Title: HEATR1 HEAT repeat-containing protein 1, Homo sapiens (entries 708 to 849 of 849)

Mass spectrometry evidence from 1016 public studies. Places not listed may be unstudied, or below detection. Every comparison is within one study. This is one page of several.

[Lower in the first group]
  human hTERT RPE-1 retinal pigment epithelial cells; ionizing radiation-induced senescence vs proliferating cells: 2.2× (n=4)
  human Huh7.5 hepatoma cells transduced with lentivirus; dengue virus 2 infection vs mock, in empty-vector control cells: 1.9× (n=5)
  human imBMEP-A immortalized bone marrow erythroid progenitor cells; day 7 vs day 0 of differentiation: 12× (n=8)
  proliferative early-passage human IMR90 lung fibroblasts; DMAG-17 (3 days) vs untreated: 1.9× (n=3)
  induced hepatocytes differentiated from human iPSCs in culture vs human induced pluripotent stem cells; induced hepatocytes vs iPSCs, both control: 4.8× (n=5)
  human hiPSC-derived Ngn2-induced neurons vs human hiPSCs; Ngn2-induced neurons (18 days) vs hiPSCs: 4.2× (n=2)
  H9 human embryonic stem cells differentiating into induced neurons by NGN2 induction; day 1 vs day 0 of neuronal differentiation: 2× (n=2)
  H9 human embryonic stem cells differentiating into induced neurons by NGN2 induction; day 2 vs day 0 of neuronal differentiation: 3.4× (n=2)
  H9 human embryonic stem cells differentiating into induced neurons by NGN2 induction; day 4 vs day 0 of neuronal differentiation: 4.2× (n=2)
  H9 human embryonic stem cells differentiating into induced neurons by NGN2 induction; day 6 vs day 0 of neuronal differentiation: 5.5× (n=2); this study has 3 more such comparisons
  human iPSC-derived NGN2-induced glial-free excitatory neurons (igNeurons) differentiated from iPSCs; 9 days of differentiation vs undifferentiated iPSCs: 5.6× (n=3)
  human iPSC-derived NGN2-induced glial-free excitatory neurons (igNeurons) differentiated from iPSCs; day 40 neurons vs undifferentiated iPSCs: 25× (n=3)
  human iPSC-derived cells carrying doxycycline-inducible NGN2, cultured feeder-free; day 7 of neuronal induction vs undifferentiated iPSCs: 2.8× (n=3)
  human iPSC-derived cells carrying doxycycline-inducible NGN2, cultured feeder-free; day 14 of neuronal induction vs undifferentiated iPSCs: 2.6× (n=3)
  human iPSC-derived cardiomyocytes; day 60 vs day 5 of maturation, wild type: 11× (n=3)
  human iPSC-derived endothelial cells vs human induced pluripotent stem cells; iPSC-derived endothelial cells (day 21) vs undifferentiated iPSCs: 4.2× (n=3)
  human induced pluripotent stem cells differentiated into keratinocytes in culture; day 17 of differentiation vs day 0: 3.3× (n=5)
  human KOLF2.1J iPSCs differentiated into neurons in culture; day 7 of neuronal differentiation vs undifferentiated iPSCs: 2.5× (n=5)
  human KOLF2.1J iPSCs differentiated into neurons in culture; day 10 of neuronal differentiation vs undifferentiated iPSCs: 4.3× (n=5)
  human KOLF2.1J iPSCs differentiated into neurons in culture; day 14 of neuronal differentiation vs undifferentiated iPSCs: 4.5× (n=5)
  human KOLF2.1J iPSCs differentiated into neurons in culture; day 21 of neuronal differentiation vs undifferentiated iPSCs: 4.4× (n=5)
  human KOLF2.1J iPSCs differentiated into neurons in culture; day 28 of neuronal differentiation vs undifferentiated iPSCs: 5.5× (n=5)
  human Ff-I01 iPSCs differentiated into hepatocyte-like cells in 2D culture; day 4 of differentiation vs day 0 iPSCs: 1.4× (n=2)
  human Ff-I01 iPSCs differentiated into hepatocyte-like cells in 2D culture; day 9 of differentiation vs day 0 iPSCs: 1.4× (n=3)
  human Ff-I01 iPSCs differentiated into hepatocyte-like cells in 2D culture; day 11 of differentiation vs day 0 iPSCs: 1.5× (n=3)
  human Ff-I01 iPSCs differentiated into hepatocyte-like cells in 2D culture; day 13 of differentiation vs day 0 iPSCs: 1.9× (n=3); this study has 2 more such comparisons
  human jejunal enteroids derived from adult stem cells; apical-out suspension culture vs Matrigel culture, both in differentiation medium for 6 days: 3.6× (n=4)
  NP-40-soluble proteins of human K562 cells; heat shock (0 h recovery) vs mock shock: 1.5× (n=3)
  NP-40-soluble proteins of human K562 cells; heat shock (1 h recovery) vs mock shock: 1.5× (n=3)
  NP-40-soluble proteins of human K562 cells; heat shock (2 h recovery) vs mock shock: 1.5× (n=3)
  NP-40-soluble proteins of human K562 cells; heat shock (3 h recovery) vs mock shock: 1.5× (n=3)
  lysosomes isolated by Lyso-IP from human K562 CRISPRi cells (total lysosomal extract); ATP6V1E1 knockdown vs non-targeting control: 1.4× (n=3)
  human LNCaP prostate cancer cells vs human RWPE-1 benign prostate epithelial cells; LNCaP prostate cancer cells vs benign RWPE-1 cells, both in MEM: 1.5× (n=3)
  human LNCaP cells grown in charcoal-stripped serum medium; 10 nM R1881 vs ethanol vehicle: 1.8× (n=3)
  human LUHMES cells differentiated towards neurons in culture; day 15 of differentiation vs day 0, wild type: 4.1× (n=3)
  human MCF10A cells; TGF-β1 (10 days) vs untreated: 1.7× (n=2)
  human MCF7 breast cancer cells; long-term estrogen-deprived (LTED) vs parental, both serum-starved and unstimulated: 1.8× (n=3)
  human MCF7 breast cancer cells; long-term estrogen-deprived (LTED) cells in their own estrogen-free medium vs parental cells in normal medium: 1.7× (n=3)
  human MCF7 breast cancer cells; long-term estrogen deprivation vs parental regular medium: 2× (n=3)
  single human MDA cells; fixed for 24 h (0.3) vs fresh: 1.6× (n=19)
  human MDA-MB-231 breast cancer cells; palbociclib (7 days) vs DMSO, in serum-containing medium: 1.9× (n=2)
  human MDA-MB-231 breast cancer cells; palbociclib (7 days) vs DMSO, serum-free medium for the last 24 h: 1.7× (n=3)
  human MDA-MB-231 breast cancer cells vs human MCF-10A breast epithelial cells; MDA-MB-231 triple-negative breast cancer cells vs non-tumorigenic MCF-10A cells: 2.2× (n=9)
  human MDA-MB-231 triple-negative breast cancer cells; radioresistant vs parental (radiosensitive): 4.7× (n=3)
  human MO3.13 oligodendroglial cell line; PMA vs untreated: 1.5× (n=3)
  primary human myotubes differentiated in culture from skeletal muscle myoblasts in serum-free medium; IGF1 supplementation vs none, day 5 of differentiation: 1.8× (n=4)
  primary human myotubes differentiated in culture from skeletal muscle myoblasts in serum-free medium; IGF1 supplementation vs none, day 7 of differentiation: 2.5× (n=4)
  primary human myotubes differentiated in culture from skeletal muscle myoblasts in serum-free medium; IGF1 supplementation vs none, day 9 of differentiation: 3× (n=4)
  primary human myotubes differentiated in culture from skeletal muscle myoblasts in serum-free medium; day 10 vs day 1 of differentiation, with IGF1: 3.8× (n=4)
  neural progenitor cells differentiated from human induced pluripotent stem cells vs human induced pluripotent stem cells; neural progenitor cells vs pluripotent stem cells: 2.6× (n=6)
  3D neural stem cell spheroids derived from human SBAD2 iPSCs by neural induction vs human SBAD2 induced pluripotent stem cells; day 21 neural stem cells vs day 0 iPSCs: 5.7× (n=5)
  human PANC-1 pancreatic cancer cells; RMC-7977 (168 h) vs DMSO: 1.6× (n=3)
  human ReNcell neural stem cells differentiated into neurons; day 3 vs day 0 of neuronal induction, 2D culture: 1.8× (n=2)
  human ReNcell neural stem cells differentiated into neurons; day 8 vs day 0 of neuronal induction, 2D culture: 2.2× (n=2)
  human ReNcell neural stem cells differentiated into neurons; day 18 vs day 0 of neuronal induction, 2D culture: 2.2× (n=2)
  human RPE1 cells arrested in G1 with palbociclib; palbociclib 6 days vs 2 days: 1.4× (n=3)
  human RPE1 cells arrested in G1 with palbociclib; palbociclib alone (enlarged) vs palbociclib plus Torin1 for 6 days: 1.4× (n=3)
  human SH-SY5Y neuroblastoma cells; differentiated vs undifferentiated, wild type: 1.9× (n=3)
  human pluripotent stem cells differentiating into cerebral organoids; 8 days vs 0 min of differentiation: 1.5× (n=4)
  PMA-differentiated human THP-1 macrophages vs human THP-1 cells; PMA-differentiated M0 macrophages vs undifferentiated THP-1 monocytes: 1.6× (n=3)

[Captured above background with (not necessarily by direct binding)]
  anti-FLAG pull-downs from human BT-12 atypical teratoid rhabdoid tumor cells; 3xFLAG-AMBRA1 pull-down vs 3xFLAG alone: quantified only in BT12 AMBRA1 (n=5)
  GFP pull-downs from chromatin-enriched fractions of human cells; GFP-ELOF1 pull-down vs GFP alone, untreated: 11× (n=4)
  GFP pull-downs from chromatin-enriched fractions of human cells; GFP-ELOF1 pull-down vs GFP alone, after UV: 7.6× (n=4)
  GFP pull-downs from chromatin-enriched fractions of human cells; mutant GFP-ELOF1 pull-down vs GFP alone, untreated: 54× (n=4)
  GFP pull-downs from chromatin-enriched fractions of human cells; mutant GFP-ELOF1 pull-down vs GFP alone, after UV: 24× (n=4)
  streptavidin pull-downs of biotinylated proteins from fixed human cultured cells; 45S rRNA FISH+ labeling vs control: 7.3× (n=3)
  anti-EZH2 pull-downs from human DIPG007 diffuse midline glioma cells vs anti-IgG control pull-downs from human DIPG007 diffuse midline glioma cells; EZH2 pull-down vs IgG control: 5.8× (n=3)
  engineered vascular tissues (fibrin-based 3D hydrogels) from primary human aortic smooth muscle cells, deglycosylated; guanidine-extracted ECM-enriched fraction vs tissue lysis buffer soluble fraction: 9.7× (n=7)
  tagged-bait pull-downs from human Flp-In T-REx 293 cells; ADAR1 p150 wild-type bait vs GFP control bait, interferon treated: quantified only in p150 WT IFN (n=3)
  BioID proximity-labeling pull-downs from human Flp-In T-REx 293 cells; BirA-ADAR1 p110 vs BirA-GFP, untreated: quantified only in p110 untreated (n=3)
  BioID proximity-labeling pull-downs from human Flp-In T-REx 293 cells; BirA-ADAR1 p110 vs BirA-GFP, both interferon alpha 2a treated: quantified only in p110 IFN (n=3)
  BioID proximity-labeling pull-downs from human Flp-In T-REx 293 cells; BirA-ADAR1 p110 vs BirA-GFP, both poly(I:C) treated: 2.2× (n=3)
  BioID proximity-labeling pull-downs from human Flp-In T-REx 293 cells; BirA-ADAR1 p110 EAA mutant vs BirA-GFP, untreated: quantified only in p110 EAA untreated (n=3)
  BioID proximity-labeling pull-downs from human Flp-In T-REx 293 cells; BirA-ADAR1 p110 EAA mutant vs BirA-GFP, both interferon alpha 2a treated: quantified only in p110 EAA IFN (n=3)
  anti-HA pull-downs from formaldehyde-crosslinked human HAP1 cells; SRBD1-HA pull-down vs parental cells without HA tag: 3.3× (n=4)
  anti-GFP pull-downs from human HCT116 cells; UTP4-GFP pull-down vs control: 8.5× (n=3)
  anti-GFP pull-downs from human HCT116 cells; PES1-GFP pull-down vs untagged control: 7.2× (n=5)
  streptavidin pull-downs from human HCT116 cells; RPN11-tag pull-down vs untagged wild-type control, both crosslinked: 4× (n=2)
  streptavidin pull-downs from human HCT116 cells; RPN11-biotin pull-down vs untagged wild-type control, not crosslinked: 2.4× (n=2)
  Sec61b pull-downs from human HEK293 cells; wild-type Sec61b pull-down vs control pull-down: quantified only in Sec61b WT (n=2)
  Sec61b pull-downs from human HEK293 cells; wild-type Sec61b pull-down with ER stress-inducing drug vs control pull-down: quantified only in Sec61b WT + drug (n=2)
  anti-FLAG pull-downs from human Flp-In T-REx HEK293 cells inducibly expressing V5-FLAG-tagged GCase or empty vector; wild-type GCase pull-down vs empty vector control: 4.3× (n=2)
  anti-FLAG pull-downs from human Flp-In T-REx HEK293 cells inducibly expressing V5-FLAG-tagged GCase or empty vector; E326K GCase pull-down vs empty vector control: 4× (n=2)
  anti-FLAG pull-downs from human Flp-In T-REx HEK293 cells inducibly expressing V5-FLAG-tagged GCase or empty vector; L444P GCase pull-down vs empty vector control: 4.5× (n=2)
  anti-GFP pull-downs from human HEK293 cells infected with ASFV; GFP-MGF360-21R pull-down vs GFP alone: 2.3× (n=3)
  anti-Flag pull-downs from human HEK293 cells stably expressing Flag vector or Flag-GNL3; Flag-GNL3 pull-down vs Flag vector control pull-down: quantified only in Flag-GNL3 (n=3)
  human HEK293T cells, nucleus proximity-labeling samples; BmTyr with Cu labeling vs untransfected: 4.3× (n=3)
  streptavidin pull-downs of biotinylated proteins from human HEK293T cells; C-terminal BirA-PAX3-FOXO1 proximity labelling vs BirA alone: 2.7× (n=4)
  anti-GFP chromatin pull-downs from human HEK293T cells with doxycycline-induced GFP-tagged protein; ZBTB11-GFP pull-down vs GFP alone: quantified only in ZBTB11-GFP (n=2)
  anti-GFP chromatin pull-downs from human HEK293T cells with doxycycline-induced GFP-tagged protein; ZBTB7A-GFP pull-down vs GFP alone: quantified only in ZBTB7A-GFP (n=2)
  anti-GFP pull-downs from human HEK293T cells transiently expressing GFP-fusion proteins; GFP-TRIB3 N-terminal deletion pull-down vs GFP alone: 6× (n=3)
  GFP-Trap pull-downs from human HEK293T cells transiently expressing split-Venus constructs; ARL6IP1-FAM134B heterodimer (V1-ARL6IP1/V2-FAM134B) pull-down vs Venus control: 2.3× (n=3)
  anti-GFP pull-downs from human HEK293T cells transiently expressing split-Venus fragments; FAM134C homodimer pull-down vs Venus fragments alone: quantified only in FAM134C homodimer (n=3)
  anti-GFP BiCAP pull-downs from human HEK293T cells co-expressing V1 and V2 constructs; FAM134B BiCAP pull-down vs control vector pull-down: 2.2× (n=3)
  anti-GFP BiCAP pull-downs from human HEK293T cells co-expressing V1 and V2 constructs; FAM134B BiCAP pull-down vs control vector pull-down, both with Torin 1: 2.9× (n=3)
  pull-downs of SFB-tagged proteins from human HEK293T cells; SFB-FAM134B pull-down vs SFB-empty pull-down, both with non-targeting siRNA: 6.7× (n=3)
  Af1521 macrodomain pull-downs from human HEK293T cells expressing YFP-PARP14 vs empty control-bead pull-downs from human HEK293T cells expressing YFP-PARP14; Af1521 beads vs empty beads, with wild-type PARP14 expressed: 3.7× (n=5, technical repeats)
  Af1521 macrodomain pull-downs from human HEK293T cells expressing YFP-PARP14 vs empty control-bead pull-downs from human HEK293T cells expressing YFP-PARP14; Af1521 beads vs empty beads, with macrodomain 1 mutant PARP14 expressed: 2.7× (n=5, technical repeats)
  streptavidin pull-downs of miniTurbo proximity labelling in human KBM7 cells; BLK-miniTurbo pull-down vs GFP-miniTurbo, both DMSO: 2.1× (n=3)
  anti-FLAG pull-downs from human MDA-MB-231 cells; Flag-UBL3 pull-down vs Flag empty vector: 6.3× (n=3)
  human Group 3 medulloblastoma cells; NDP52 IP vs control IP, both irradiated: 3.5× (n=3)
  anti-GFP nanobody pull-downs from nuclear extracts of human U2OS cells; YFP-PML pull-down vs wild-type control pull-down, both treated with 1 uM arsenic for 2 h: 3.3× (n=4)
  immunoprecipitates from human U2OS cells; anti-SUMO2/3 IP vs control IgG IP, in SENP3 knockout cells: quantified only in KO SUMO2/3 IP (n=3)

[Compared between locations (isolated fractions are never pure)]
  Homo sapiens; embryonal carcinoma cells vs foreskin fibroblasts: 16× higher (n=3)
  Homo sapiens; cancer-associated fibroblasts vs cancer cell lines: 2× lower (n=3)
  Homo sapiens CD4+ T cells; nucleus vs cytosol, resting cells: 6.9× higher (n=3)
  Homo sapiens cultured cells; nucleus vs cytoplasm in mock-infected cells: 100× higher (n=4)
  conditioned medium of human DiFi colorectal cancer cells; exomeres vs extracellular vesicle pellet, 2D culture: quantified only in EV pellet 2D (n=3)
  conditioned medium of human DiFi colorectal cancer cells; supermeres vs extracellular vesicle pellet, 2D culture: quantified only in EV pellet 2D (n=3)
  Homo sapiens; embryonic stem cells vs foreskin fibroblasts: 13× higher (n=3)
  laser-microdissected epithelial cells from human fallopian tube lesions and high-grade serous carcinoma; FOXJ1-positive vs FOXJ1-negative epithelium: 1.6× lower (n=25)
  Homo sapiens; fibroblasts vs iPSCs: 2.1× lower (n=3)
  Homo sapiens; foreskin fibroblasts vs H9 embryonic stem cells: 1.5× lower (n=3)
  Homo sapiens; foreskin fibroblasts vs HS980 embryonic stem cells: 1.6× lower (n=3)
  Homo sapiens foreskin fibroblasts; nuclear vs cytoplasmic fraction, mock-infected: 33× higher (n=3)
  Homo sapiens HEK293F cells; nuclear fraction vs cytoplasmic fraction: 5.4× higher (n=4)
  Homo sapiens; hepatic stellate cells vs hepatocytes: 6× higher (n=3)
  Homo sapiens; HepG2 cells vs PH5CH hepatocytes: 1.7× higher (n=3)
  Homo sapiens; HT-29 cells vs iPSCs: 1.6× lower (n=3)
  Homo sapiens; HUVECs vs iPSCs: 5× lower (n=3)
  Homo sapiens iPSC-derived cortical neurons; neurites vs somata, wild-type ZNF804A: 3.4× lower (n=5)
  Homo sapiens; KURAMOCHI vs OVSAHO cells: 2.1× lower (n=6)
  Homo sapiens; KURAMOCHI vs NIHOVCAR3 cells: 3.1× lower (n=6)
  Homo sapiens; KURAMOCHI vs CAOV3 cells: 1.7× lower (n=6)
  Homo sapiens; liver sinusoidal endothelial cells vs hepatocytes: 7.3× higher (n=3)
  Homo sapiens; MCF-7 vs HEK293 cells: 1.6× lower (n=3)
  extracellular vesicles from human MDA-MB-231 breast cancer cells; MoVes vs small EVs: 1.6× lower (n=3)
  human neural stem cells; nucleus vs whole cell input: 4.7× higher (n=4)
  human neural stem cells; nucleus vs cytosol: 8× higher (n=4)

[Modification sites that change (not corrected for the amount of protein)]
  K1122 acetylation (Q9H583): human HAP1 cells; HDAC3 knockout with catalytically inactive HDAC3 vs wild type: 1.5× higher (n=3)
  K2036 acetylation (Q9H583): human HAP1 cells; HDAC3 knockout with catalytically inactive HDAC3 vs wild type: 1.5× higher (n=3)
  K2072 acetylation (Q9H583): human HAP1 cells; HDAC3 knockout with catalytically inactive HDAC3 vs wild type: 1.5× higher (n=3)
  K385 acetylation (Q9H583): human HAP1 cells; HDAC3 knockout with catalytically inactive HDAC3 vs wild type: 1.6× higher (n=3)
  K510 ubiquitination (diGly remnant on lysine) (Q9H583): human SH-SY5Y cells; CCNF knockout vs wild type: 1.9× higher (n=4)
  K801 acetylation (Q9H583): human HAP1 cells; HDAC3 knockout with catalytically inactive HDAC3 vs wild type: 1.4× higher (n=3)
  S1190 phosphorylation (Q9H583): human cardiac myocytes (HCM) in culture; 10% serum (10 min) vs untreated: 2.3× higher (n=4)
  S1190 phosphorylation (Q9H583): human OVCAR-8 ovarian cancer cells; brigatinib (2.5 µM, 1 h) vs untreated: 4.1× lower (n=3)
  S1190 phosphorylation (Q9H583): human OVCAR-8 ovarian cancer cells; brigatinib (2.5 µM, 24 h) vs untreated: 4.5× lower (n=3)
  S1195 phosphorylation (Q9H583): human MIA PaCa-2 cells; 10% serum (10 min) vs untreated: 63× higher (n=4)
  S1492 phosphorylation (Q9H583): human HCT116 cells; Salmonella infection (30 min) vs uninfected: 2.7× higher (n=3)
  S1492 phosphorylation (Q9H583): human HCT116 cells; Salmonella infection (2 h) vs uninfected: 3.5× higher (n=3)
  S16 phosphorylation (Q9H583): human ML-1 cells; 10% serum (10 min) vs untreated: 3.5× higher (n=4)